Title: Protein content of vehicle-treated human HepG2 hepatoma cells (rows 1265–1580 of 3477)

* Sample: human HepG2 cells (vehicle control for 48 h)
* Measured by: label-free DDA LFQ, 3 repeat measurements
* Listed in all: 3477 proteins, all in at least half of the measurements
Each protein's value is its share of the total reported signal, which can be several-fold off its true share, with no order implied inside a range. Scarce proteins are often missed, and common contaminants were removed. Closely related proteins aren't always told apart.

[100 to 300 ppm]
ACACA; ACSL3; ADI1; ADISSP; AIMP2; ANXA6; ARF6; ARFGAP1; ARFGAP3; ARHGAP29; ATP5F1EP2/ATP5F1E; BCAP29; BCR; BLMH; CAB39; CASK; CBR3; CBX1; CCAR1; CMBL; COPS6.
CPD; CPT1A; CRTAP; CTBP2; CUTA; DDRGK1; DDX39A; DDX42; DNAJC5; DPP7; DSP; EIF4E; EIF4H; EML4; EPHX1; FAM3C; FAM50A; GAPVD1; GMPPB; GNPDA1; GNS.
GTF2I; GTPBP4; HGS; IGF2R; IPO4; IRGQ; KPNA2; LACTB2; LIN7C/LIN7A; LYPLA1; MAP2K1; MBOAT7; MCCC2; MESD; MOV10; MTHFD1L; MUT; NAE1; NAGK; NCOA5; NDUFA9.
NDUFC2/NDUFC2-KCTD14; NIT1; NXN; PALM2AKAP2; PCK2; PDCD4; PDIA5; PDS5B; PELP1; PHB1; PMPCB; PMVK; PNN; PNPT1; PPP5C; PSMD10; PSMD9; PSPC1; PTGR1; RALY; RIGI.
RPA2; RPL36AL; SAP18; SAR1A; SCCPDH; SF3B4; SKIC8; SLC7A5; SMC4; SNW1; SNX27; SQOR; SRRM2; SUMO1; SURF4; TFG; TGOLN2; TMEM43; TOMM22; UBA3; UROD.
VPS13C; VPS4B; WDR12; WDR82; XPNPEP1.

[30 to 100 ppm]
AASDHPPT; ABCF2; ABHD12; ACAA2; ACOT1/ACOT2; ACTL6A; ADD3; ADNP; ADPRS; AK3; ANKFY1; AP2S1; API5; ARHGEF2.
ATXN2L; BAG6; BCAS2; BCCIP; BPNT2; BTF3L4; CAP2; CARHSP1; CD40; CD70; CD99; CDC42BPB; CDK5RAP3; CDKN2A.
CEP290; CHID1; CIRBP; CNPY2; COL6A2; COPE; COPS2; COPZ1; COX6B1; CPOX; CRNKL1; CRYZ; CTBP1; CTSC.
CUL2; CUL4A; CYFIP1; DCBLD2; DCTN4; DDAH1; DDX24; DDX27; DFFA; DNAJC10; DNAJC13; DNAJC3; DPM1; DRG1.
DTYMK; DYNC1LI2; ECI1; ECPAS; EIF2B2; ELMO2; ENAH; FAU; FBLIM1; FDXR; FKBP8; FKBP9; FTSJ3; FXR2.
GALE; GALK1; GBA1; GET3; GMFB; GMPPA; GNAI3; GNB2; GNE; GNG12; GNL1; GOLIM4; GRB2; GSR.
GTF2F2; H1-10; HBS1L; HCCS; HEL-S-273; HEXA; HMOX2; IFIT1; IGF2BP3; IGFBP4; IVD; KIFBP; KPNA3; LBR.
LDLR; LPP; LPXN; LUZP1; LYPLA2; M6PR; MAGED2; MCM3; METAP1; METTL13; MRI1; MRPL11; MRPS26; MRPS27.
MSH2; MTX1; NAPRT; NCKAP1; NCLN; NCSTN; NDUFA12; NDUFA5; NDUFB4; NEDD8; NOSIP; NPC1; NRDC; NT5C2.
NUCB2; NUDCD2; NUDT5; NUP205; OCIAD1; PABPN1; PCNP; PCYT2; PDCD11; PDIA4; PDS5A; PEX19; PGRMC2; PI4K2A.
PLD3; POGLUT3; POLDIP3; POP1; PPFIA1; PPIL1; PPP1CB; PPP1R7; PPP3CA; PPP6C; PPT1; PRPS2; QARS1; RAB8A.
RAE1; RBM27; RETSAT; REXO2; RFC1; RHOG; RIC8A; RPF2; RRP9; SDF2L1; SEC61B; SEC62; SEL1L; SF3A2.
SHC1; SLC2A1; SLC35F6; SNRPB2; SPCS1; SPTLC1; SRSF10; SRSF9; STXBP1; SUMO3; SYAP1; TBCD; TBL1XR1; TBRG4.
TGFBI; TIAL1; TIMM50; TMEM205; TMEM214; TMEM97; TMX2; TP53BP1; TP53I3; TRAM1; UBE2K; UBE2Z; UBL5; UFL1.
UNC45A; UQCR10; WASHC4; WDR3; WDR43; ZC3H14; ZC3H15; ZFR; ZNF326; ZRANB2.